**CSRP1 – Uncharacterized protein in Cavia porcellus**

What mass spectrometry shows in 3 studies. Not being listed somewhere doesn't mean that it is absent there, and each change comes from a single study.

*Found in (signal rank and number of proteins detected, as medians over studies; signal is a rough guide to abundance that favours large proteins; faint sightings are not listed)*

* choroid | rank 270 of 6700 (1 study)
* sclera | rank 380 of 6100 (1 study)
* cochlea | rank 280 of 1300 (1 study)
* retina | rank 2400 of 6600 (1 study)

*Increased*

* left ventricle free wall of guinea pig hearts | aortic constriction plus isoproterenol heart failure vs sham control | 1.5x (n=4)